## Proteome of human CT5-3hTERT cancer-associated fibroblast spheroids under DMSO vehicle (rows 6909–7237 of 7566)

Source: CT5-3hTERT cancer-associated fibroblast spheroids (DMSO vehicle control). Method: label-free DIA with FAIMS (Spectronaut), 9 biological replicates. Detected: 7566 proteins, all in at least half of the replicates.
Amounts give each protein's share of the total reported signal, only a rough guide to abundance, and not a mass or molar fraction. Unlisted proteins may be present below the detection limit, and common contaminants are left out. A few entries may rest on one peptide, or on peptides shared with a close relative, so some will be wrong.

| symbol | name | amount (ppm) |
| --- | --- | --- |
| TCF20 | Transcription factor 20 | 1.8 |
| NAALADL2 | Inactive N-acetylated-alpha-linked acidic dipeptidase-like protein 2 | 1.8 |
| FOXJ3 | Forkhead box protein J3 | 1.8 |
| PCNX3 | Pecanex-like protein 3 | 1.8 |
| SPATA13 | Spermatogenesis-associated protein 13 | 1.8 |
| SLC45A1 | Proton-associated sugar transporter A | 1.8 |
| CEBPZOS | Protein CEBPZOS | 1.8 |
| PPP2R5B | Serine/threonine-protein phosphatase 2A 56 kDa regulatory subunit beta isoform | 1.8 |
| KICS2 | KICSTOR subunit 2 | 1.8 |
| DYSF | Dysferlin | 1.8 |
| TTC7A | Tetratricopeptide repeat protein 7A | 1.8 |
| MTHFS | 5-formyltetrahydrofolate cyclo-ligase | 1.8 |
| ADCY3 | Adenylate cyclase type 3 | 1.8 |
| ZBTB7B | Zinc finger and BTB domain-containing protein 7B | 1.8 |
| CCDC186 | Coiled-coil domain-containing protein 186 | 1.8 |
| TRIM27 | Zinc finger protein RFP | 1.8 |
| NEURL4 | Neuralized-like protein 4 | 1.8 |
| ATG12 | Ubiquitin-like protein ATG12 | 1.8 |
| ZNF131 | Zinc finger protein 131 | 1.8 |
| ATXN7 | Ataxin-7 | 1.8 |
| SNAPC1 | snRNA-activating protein complex subunit 1 | 1.8 |
| TXNL4B | Thioredoxin-like protein 4B | 1.8 |
| DCUN1D4 | DCN1-like protein 4 | 1.8 |
| BORCS5 | BLOC-1-related complex subunit 5 | 1.8 |
| PHF12 | PHD finger protein 12 | 1.8 |
| GPS2 | G protein pathway suppressor 2 | 1.8 |
| THAP12 | 52 kDa repressor of the inhibitor of the protein kinase | 1.8 |
| CHD6 | Chromodomain-helicase-DNA-binding protein 6 | 1.8 |
| PUS7L | Pseudouridylate synthase PUS7L | 1.8 |
| VGLL4 | Transcription cofactor vestigial-like protein 4 | 1.8 |
| FBXL3 | F-box/LRR-repeat protein 3 | 1.7 |
| SIMC1 | SUMO-interacting motif-containing protein 1 | 1.7 |
| ORAI1 | Calcium release-activated calcium channel protein 1 | 1.7 |
| GZF1 | GDNF-inducible zinc finger protein 1 | 1.7 |
| TBC1D1 | TBC1 domain family member 1 | 1.7 |
| SUMO3 | Small ubiquitin-related modifier 3 | 1.7 |
| VAMP5 | Vesicle-associated membrane protein 5 | 1.7 |
| EZH2 | Histone-lysine N-methyltransferase EZH2 | 1.7 |
| SERPINB13 | Serpin B13 | 1.7 |
| STRADA | STE20-related kinase adapter protein alpha | 1.7 |
| PABIR1 | PPP2R1A-PPP2R2A-interacting phosphatase regulator 1 | 1.7 |
| PAGE1 | P antigen family member 1 | 1.7 |
| ZCCHC14 | Zinc finger CCHC domain-containing protein 14 | 1.7 |
| HSPB2 | Heat shock protein beta-2 | 1.7 |
| MTNAP1 | Mitochondrial nucleoid-associated protein 1 | 1.7 |
| FRY | Protein furry homolog | 1.7 |
| MYH14 | Myosin-14 | 1.7 |
| DHX34 | Probable ATP-dependent RNA helicase DHX34 | 1.7 |
| ZFYVE27 | Protrudin | 1.7 |
| UBE2G1 | Ubiquitin-conjugating enzyme E2 G1 | 1.7 |
| GRAMD1A | Protein Aster-A | 1.7 |
| COMMD9 | COMM domain-containing protein 9 | 1.7 |
| AZU1 | Azurocidin | 1.7 |
| CWC27 | Spliceosome-associated protein CWC27 homolog | 1.7 |
| R3HCC1 | R3H and coiled-coil domain-containing protein 1 | 1.7 |
| SEPSECS | O-phosphoseryl-tRNA(Sec) selenium transferase | 1.7 |
| IFT46 | Intraflagellar transport protein 46 homolog | 1.7 |
| TRPM7 | Transient receptor potential cation channel subfamily M member 7 | 1.7 |
| NR4A1 | Nuclear receptor subfamily 4immunitygroup A member 1 | 1.7 |
| COX6A1 | Cytochrome c oxidase subunit 6A1, mitochondrial | 1.7 |
| TBC1D4 | TBC1 domain family member 4 | 1.7 |
| GATAD1 | GATA zinc finger domain-containing protein 1 | 1.7 |
| METAP1D | Methionine aminopeptidase 1D, mitochondrial | 1.7 |
| ULBP2 | UL16-binding protein 2 | 1.7 |
| TBCEL | Tubulin-specific chaperone cofactor E-like protein | 1.7 |
| ZNF668 | Zinc finger protein 668 | 1.7 |
| UBAP1 | Ubiquitin-associated protein 1 | 1.7 |
| ZFPM2 | Zinc finger protein ZFPM2 | 1.7 |
| SUPT3H | Transcription initiation protein SPT3 homolog | 1.7 |
| WASH6P | WAS protein family homolog 6 | 1.7 |
| NACA2 | Nascent polypeptide-associated complex subunit alpha-2 | 1.7 |
| MICU3 | Calcium uptake protein 3, mitochondrial | 1.7 |
| PTN | Pleiotrophin | 1.7 |
| CTH | Cystathionine gamma-lyase | 1.7 |
| ZBED1 | E3 SUMO-protein ligase ZBED1 | 1.7 |
| RAB30 | Ras-related protein Rab-30 | 1.7 |
| FOXN3 | Forkhead box protein N3 | 1.7 |
| KLHL21 | Kelch-like protein 21 | 1.7 |
| MCRS1 | Microspherule protein 1 | 1.7 |
| ISG20L2 | Interferon-stimulated 20 kDa exonuclease-like 2 | 1.7 |
| PIGN | GPI ethanolamine phosphate transferase 1 | 1.7 |
| FAM20C | Extracellular serine/threonine protein kinase FAM20C | 1.7 |
| UBE2J2 | Ubiquitin-conjugating enzyme E2 J2 | 1.7 |
| TATDN3 | Deoxyribonuclease TATDN3 | 1.7 |
| IFT70A/IFT70B | Intraflagellar transport protein 70A | 1.7 |
| LCOR | Ligand-dependent corepressor | 1.7 |
| ELF2 | ETS-related transcription factor Elf-2 | 1.7 |
| CD99L2 | CD99 antigen-like protein 2 | 1.7 |
| MAGEA10 | Melanoma-associated antigen 10 | 1.6 |
| SLC39A9 | Zinc transporter ZIP9 | 1.6 |
| ASAP3 | Arf-GAP with SH3 domain, ANK repeat and PH domain-containing protein 3 | 1.6 |
| LCA5 | Lebercilin | 1.6 |
| CMC4 | Cx9C motif-containing protein 4 | 1.6 |
| PALS1 | Protein PALS1 | 1.6 |
| RAD54L2 | Helicase ARIP4 | 1.6 |
| TTC14 | Tetratricopeptide repeat protein 14 | 1.6 |
| RNF7 | RING-box protein 2 | 1.6 |
| APC | Adenomatous polyposis coli protein | 1.6 |
| RSAD1 | Radical S-adenosyl methionine domain-containing protein 1, mitochondrial | 1.6 |
| RPS6KA4 | Ribosomal protein S6 kinase alpha-4 | 1.6 |
| FEM1B | Protein fem-1 homolog B | 1.6 |
| ATAD2 | ATPase family AAA domain-containing protein 2 | 1.6 |
| TCF3 | Transcription factor E2-alpha | 1.6 |
| TEX30 | Testis-expressed protein 30 | 1.6 |
| PSTPIP2 | Proline-serine-threonine phosphatase-interacting protein 2 | 1.6 |
| C5orf22 | UPF0489 protein C5orf22 | 1.6 |
| RNF169 | E3 ubiquitin-protein ligase RNF169 | 1.6 |
| CERS6 | Ceramide synthase 6 | 1.6 |
| THTPA | Thiamine-triphosphatase | 1.6 |
| ESRRA | Steroid hormone receptor ERR1 | 1.6 |
| TANGO6 | Transport and Golgi organization protein 6 homolog | 1.6 |
| IRAK3 | Interleukin-1 receptor-associated kinase 3 | 1.6 |
| TSPAN11 | Tetraspanin-11 | 1.6 |
| WHRN | Whirlin | 1.6 |
| GLIPR1 | Glioma pathogenesis-related protein 1 | 1.6 |
| CMTM4 | CKLF-like MARVEL transmembrane domain-containing protein 4 | 1.6 |
| MNT | Max-binding protein MNT | 1.6 |
| SLIT2 | Slit homolog 2 protein | 1.6 |
| LOXL4 | Lysyl oxidase homolog 4 | 1.6 |
| HECTD2 | Probable E3 ubiquitin-protein ligase HECTD2 | 1.6 |
| THBS3 | Thrombospondin-3 | 1.6 |
| RTN1 | Reticulon-1 | 1.6 |
| ZNHIT1 | Zinc finger HIT domain-containing protein 1 | 1.6 |
| NAA38 | N-alpha-acetyltransferase 38, NatC auxiliary subunit | 1.6 |
| CASP2 | Caspase-2 | 1.6 |
| PBX2 | Pre-B-cell leukemia transcription factor 2 | 1.6 |
| SLFN14 | Protein SLFN14 | 1.6 |
| ALG12 | Dol-P-Man:Man(7)GlcNAc(2)-PP-Dol alpha-1,6-mannosyltransferase | 1.6 |
| BLTP1 | Bridge-like lipid transfer protein family member 1 | 1.6 |
| NHS | Actin remodeling regulator NHS | 1.6 |
| ZNF532 | Zinc finger protein 532 | 1.6 |
| MBTPS1 | Membrane-bound transcription factor site-1 protease | 1.6 |
| ACVR1B | Activin receptor type-1B | 1.6 |
| NPAT | Protein NPAT | 1.6 |
| STK32C | Serine/threonine-protein kinase 32C | 1.6 |
| SAMD1 | Sterile alpha motif domain-containing protein 1 | 1.6 |
| ATXN7L3B | Ataxin-7-like protein 3B | 1.6 |
| RLF | Zinc finger protein Rlf | 1.6 |
| AGT | Angiotensinogen | 1.6 |
| CARD8 | Caspase recruitment domain-containing protein 8 | 1.5 |
| MGRN1 | E3 ubiquitin-protein ligase MGRN1 | 1.5 |
| DHX40 | Probable ATP-dependent RNA helicase DHX40 | 1.5 |
| CMC2 | COX assembly mitochondrial protein 2 homolog | 1.5 |
| HDAC10 | Polyamine deacetylase HDAC10 | 1.5 |
| OPHN1 | Oligophrenin-1 | 1.5 |
| GGNBP2 | Gametogenetin-binding protein 2 | 1.5 |
| TRMT13 | tRNA:m(4)X modification enzyme TRM13 homolog | 1.5 |
| RNF114 | E3 ubiquitin-protein ligase RNF114 | 1.5 |
| BCOR | BCL-6 corepressor | 1.5 |
| FXN | Frataxin, mitochondrial | 1.5 |
| MRFAP1 | MORF4 family-associated protein 1 | 1.5 |
| CCDC68 | Coiled-coil domain-containing protein 68 | 1.5 |
| PHYHD1 | Phytanoyl-CoA dioxygenase domain-containing protein 1 | 1.5 |
| CFAP36 | Cilia- and flagella-associated protein 36 | 1.5 |
| FMN2 | Formin-2 | 1.5 |
| KIF21A | Kinesin-like protein KIF21A | 1.5 |
| ENTPD4 | Ectonucleoside triphosphate diphosphohydrolase 4 | 1.5 |
| PAN2 | PAN2-PAN3 deadenylation complex catalytic subunit PAN2 | 1.5 |
| LIG1 | DNA ligase 1 | 1.5 |
| ZNF740 | Zinc finger protein 740 | 1.5 |
| TFPI2 | Tissue factor pathway inhibitor 2 | 1.5 |
| CRBN | Protein cereblon | 1.5 |
| DDX19B | ATP-dependent RNA helicase DDX19B | 1.5 |
| PEX26 | Peroxisome assembly protein 26 | 1.5 |
| CDK5RAP2 | CDK5 regulatory subunit-associated protein 2 | 1.5 |
| PTPN6 | Tyrosine-protein phosphatase non-receptor type 6 | 1.5 |
| CDC42SE2 | CDC42 small effector protein 2 | 1.5 |
| GTF2IRD1 | General transcription factor II-I repeat domain-containing protein 1 | 1.5 |
| SLC25A35 | Solute carrier family 25 member 35 | 1.5 |
| TTI2 | TELO2-interacting protein 2 | 1.5 |
| NCOA1 | Nuclear receptor coactivator 1 | 1.5 |
| B4GALT3 | Beta-1,4-galactosyltransferase 3 | 1.5 |
| IFT80 | Intraflagellar transport protein 80 homolog | 1.5 |
| DUSP22 | Dual specificity protein phosphatase 22 | 1.5 |
| BAG4 | BAG family molecular chaperone regulator 4 | 1.5 |
| AMBRA1 | Activating molecule in BECN1-regulated autophagy protein 1 | 1.5 |
| ANAPC4 | Anaphase-promoting complex subunit 4 | 1.5 |
| TBC1D8 | TBC1 domain family member 8 | 1.5 |
| UCK1 | Uridine-cytidine kinase 1 | 1.5 |
| NEIL2 | Endonuclease 8-like 2 | 1.5 |
| HTRA3 | Serine protease HTRA3 | 1.5 |
| ZNF655 | Zinc finger protein 655 | 1.5 |
| MT1X | Metallothionein-1X | 1.5 |
| C2CD2L | Phospholipid transfer protein C2CD2L | 1.5 |
| TREMBL:Q9H552 |  | 1.5 |
| ITFG2 | KICSTOR complex protein ITFG2 | 1.5 |
| ZNF316 | Zinc finger protein 316 | 1.5 |
| BANP | Protein BANP | 1.5 |
| BSDC1 | BSD domain-containing protein 1 | 1.5 |
| CDK13 | Cyclin-dependent kinase 13 | 1.5 |
| MMTAG2 | Multiple myeloma tumor-associated protein 2 | 1.5 |
| PFKFB2 | 6-phosphofructo-2-kinase/fructose-2,6-bisphosphatase 2 | 1.5 |
| KMT2E | Inactive histone-lysine N-methyltransferase 2E | 1.5 |
| BTBD9 | BTB/POZ domain-containing protein 9 | 1.5 |
| ZDHHC13 | Palmitoyltransferase ZDHHC13 | 1.5 |
| ARHGAP28 | Rho GTPase-activating protein 28 | 1.5 |
| ZNF618 | Zinc finger protein 618 | 1.5 |
| RXYLT1 | Ribitol-5-phosphate xylosyltransferase 1 | 1.4 |
| ZNF217 | Zinc finger protein 217 | 1.4 |
| RBMY1B/RBMY1D | RNA-binding motif protein, Y chromosome, family 1 member B | 1.4 |
| MELTF | Melanotransferrin | 1.4 |
| WDR20 | WD repeat-containing protein 20 | 1.4 |
| ATG4C | Cysteine protease ATG4C | 1.4 |
| CRCP | DNA-directed RNA polymerase III subunit RPC9 | 1.4 |
| NOS1 | Nitric oxide synthase 1 | 1.4 |
| ST3GAL4 | CMP-N-acetylneuraminate-beta-galactosamide-alpha-2,3-sialyltransferase 4 | 1.4 |
| RNASEH2B | Ribonuclease H2 subunit B | 1.4 |
| PMEL | Melanocyte protein PMEL | 1.4 |
| NUP210 | Nuclear pore membrane glycoprotein 210 | 1.4 |
| CREB3L2 | Cyclic AMP-responsive element-binding protein 3-like protein 2 | 1.4 |
| TSPAN4 | Tetraspanin-4 | 1.4 |
| LRRC42 | Leucine-rich repeat-containing protein 42 | 1.4 |
| RGS12 | Regulator of G-protein signaling 12 | 1.4 |
| CENPA | Histone H3-like centromeric protein A | 1.4 |
| SLC25A30 | Kidney mitochondrial carrier protein 1 | 1.4 |
| ADM | Pro-adrenomedullin | 1.4 |
| MPO | Myeloperoxidase | 1.4 |
| MRGBP | MRG/MORF4L-binding protein | 1.4 |
| ENPP1 | Ectonucleotide pyrophosphatase/phosphodiesterase family member 1 | 1.4 |
| GNAZ | Guanine nucleotide-binding protein G(z) subunit alpha | 1.4 |
| LATS1 | Serine/threonine-protein kinase LATS1 | 1.4 |
| MBTD1 | MBT domain-containing protein 1 | 1.4 |
| NGLY1 | Peptide-N(4)-(N-acetyl-beta-glucosaminyl)asparagine amidase | 1.4 |
| NCAPG2 | Condensin-2 complex subunit G2 | 1.4 |
| SULF1 | Extracellular sulfatase Sulf-1 | 1.4 |
| YAF2 | YY1-associated factor 2 | 1.4 |
| ANKRD13D | Ankyrin repeat domain-containing protein 13D | 1.4 |
| NMES1 | Normal mucosa of esophagus-specific gene 1 protein | 1.4 |
| SLC35E2B/SLC35E2A | Solute carrier family 35 member E2B | 1.4 |
| ITPRIPL2 | Inositol 1,4,5-trisphosphate receptor-interacting protein-like 2 | 1.4 |
| PTOV1 | Prostate tumor-overexpressed gene 1 protein | 1.4 |
| TAF6L | TAF6-like RNA polymerase II p300/CBP-associated factor-associated factor 65 kDa subunit 6L | 1.4 |
| ADNP2 | Activity-dependent neuroprotector homeobox protein 2 | 1.4 |
| TUSC1 | Tumor suppressor candidate gene 1 protein | 1.4 |
| PUS3 | tRNA pseudouridine(38/39) synthase | 1.4 |
| SH2B3 | SH2B adapter protein 3 | 1.4 |
| PTP4A1 | Protein tyrosine phosphatase type IVA 1 | 1.4 |
| TXNDC15 | Thioredoxin domain-containing protein 15 | 1.4 |
| TRAF3 | TNF receptor-associated factor 3 | 1.4 |
| TYW3 | tRNA wybutosine-synthesizing protein 3 homolog | 1.4 |
| TASP1 | Threonine aspartase 1 | 1.4 |
| GTPBP8 | GTP-binding protein 8 | 1.4 |
| ANKRD54 | Ankyrin repeat domain-containing protein 54 | 1.4 |
| ZNF280D | Zinc finger protein 280D | 1.4 |
| FOSL1 | Fos-related antigen 1 | 1.4 |
| AP5S1 | AP-5 complex subunit sigma-1 | 1.4 |
| TYMS | Thymidylate synthase | 1.4 |
| ATAT1 | Alpha-tubulin N-acetyltransferase 1 | 1.4 |
| UPF3A | Regulator of nonsense transcripts 3A | 1.4 |
| SEC61G | Protein transport protein Sec61 subunit gamma | 1.4 |
| ARVCF | Splicing regulator ARVCF | 1.4 |
| HEG1 | Protein HEG homolog 1 | 1.4 |
| LRP8 | Low-density lipoprotein receptor-related protein 8 | 1.3 |
| SLC26A6 | Solute carrier family 26 member 6 | 1.3 |
| ZNF462 | Zinc finger protein 462 | 1.3 |
| TSC22D2 | TSC22 domain family protein 2 | 1.3 |
| ZC3H3 | Zinc finger CCCH domain-containing protein 3 | 1.3 |
| APBB1 | Amyloid beta precursor protein binding family B member 1 | 1.3 |
| PAK1 | Serine/threonine-protein kinase PAK 1 | 1.3 |
| SLC39A6 | Zinc transporter ZIP6 | 1.3 |
| TDRP | Testis development-related protein | 1.3 |
| MAST4 | Microtubule-associated serine/threonine-protein kinase 4 | 1.3 |
| IFT88 | Intraflagellar transport protein 88 homolog | 1.3 |
| AURKB | Aurora kinase B | 1.3 |
| TMCO4 | Transmembrane and coiled-coil domain-containing protein 4 | 1.3 |
| SLC1A1 | Excitatory amino acid transporter 3 | 1.3 |
| ZFHX4 | Zinc finger homeobox protein 4 | 1.3 |
| GPATCH1 | G patch domain-containing protein 1 | 1.3 |
| ACOX2 | Peroxisomal acyl-coenzyme A oxidase 2 | 1.3 |
| BMPR2 | Bone morphogenetic protein receptor type-2 | 1.3 |
| CHPT1 | Cholinephosphotransferase 1 | 1.3 |
| CNK3/IPCEF1/CNKSR3 | CNK3/IPCEF1 fusion protein | 1.3 |
| RREB1 | Ras-responsive element-binding protein 1 | 1.3 |
| SEMA6D | Semaphorin-6D | 1.3 |
| C6orf120 | UPF0669 protein C6orf120 | 1.3 |
| PPP1R37 | Protein phosphatase 1 regulatory subunit 37 | 1.3 |
| DPH6 | Diphthine--ammonia ligase | 1.3 |
| CNTROB | Centrobin | 1.3 |
| SHTN1 | Shootin-1 | 1.3 |
| MRPL52 | Large ribosomal subunit protein mL52 | 1.3 |
| ICE2 | Little elongation complex subunit 2 | 1.3 |
| ANKRD27 | Ankyrin repeat domain-containing protein 27 | 1.3 |
| TFDP1 | Transcription factor Dp-1 | 1.3 |
| LCN2 | Neutrophil gelatinase-associated lipocalin | 1.3 |
| KLHDC10 | Kelch domain-containing protein 10 | 1.3 |
| TXNRD3 | Thioredoxin reductase 3 | 1.3 |
| AK6 | Adenylate kinase isoenzyme 6 | 1.3 |
| SOX21 | Transcription factor SOX-21 | 1.3 |
| BCAS2 | Pre-mRNA-splicing factor SPF27 | 1.3 |
| NFKBIZ | NF-kappa-B inhibitor zeta | 1.3 |
| CKB | Creatine kinase B-type | 1.3 |
| RPS6KB2 | Ribosomal protein S6 kinase beta-2 | 1.3 |
| KLF13 | Krueppel-like factor 13 | 1.3 |
| SECISBP2 | Selenocysteine insertion sequence-binding protein 2 | 1.3 |
| HSPB7 | Heat shock protein beta-7 | 1.3 |
| TIMM17A | Mitochondrial import inner membrane translocase subunit Tim17-A | 1.3 |
| JADE3 | Protein Jade-3 | 1.3 |
| SS18L1 | Calcium-responsive transactivator | 1.3 |
| RTKN | Rhotekin | 1.3 |
| DGLUCY | D-glutamate cyclase, mitochondrial | 1.3 |
| ARAP3 | Arf-GAP with Rho-GAP domain, ANK repeat and PH domain-containing protein 3 | 1.3 |
| USP35 | Ubiquitin carboxyl-terminal hydrolase 35 | 1.3 |
| TBC1D16 | TBC1 domain family member 16 | 1.3 |
| SLC45A4 | Solute carrier family 45 member 4 | 1.3 |
| EZH1 | Histone-lysine N-methyltransferase EZH1 | 1.3 |
| ZNF516 | Zinc finger protein 516 | 1.3 |
| WDR53 | WD repeat-containing protein 53 | 1.2 |
| GMCL2/GMCL1 | Germ cell-less protein-like 2 | 1.2 |
| SIK2 | Serine/threonine-protein kinase SIK2 | 1.2 |
| KIFC3 | Kinesin-like protein KIFC3 | 1.2 |
| JADE1/JADE2 | Protein Jade-1 | 1.2 |
| STX6 | Syntaxin-6 | 1.2 |
| DCX/DCLK2 | Neuronal migration protein doublecortin | 1.2 |
| AMY2A/AMY1B/AMY1C/… | Pancreatic alpha-amylase | 1.2 |
| FAM174A | Membrane protein FAM174A | 1.2 |
| RPS6KA1 | Ribosomal protein S6 kinase alpha-1 | 1.2 |
| ALKBH1 | Nucleic acid dioxygenase ALKBH1 | 1.2 |
| NR2C1 | Nuclear receptor subfamily 2 group C member 1 | 1.2 |
| TAFAZZIN | Tafazzin | 1.2 |
| CAPG | Macrophage-capping protein | 1.2 |
| NTAQ1 | Protein N-terminal glutamine amidohydrolase | 1.2 |
| PDGFC | Platelet-derived growth factor C | 1.2 |
| LIPG | Endothelial lipase | 1.2 |
| BMPR1B/BMPR1A | Bone morphogenetic protein receptor type-1B | 1.2 |
| FGD1 | FYVE, RhoGEF and PH domain-containing protein 1 | 1.2 |
| ZNF25 | Zinc finger protein 25 | 1.2 |
| ABTB3 | Ankyrin repeat- and BTB/POZ domain-containing protein 3 | 1.2 |
| RWDD3 | RWD domain-containing protein 3 | 1.2 |
| INVS | Inversin | 1.2 |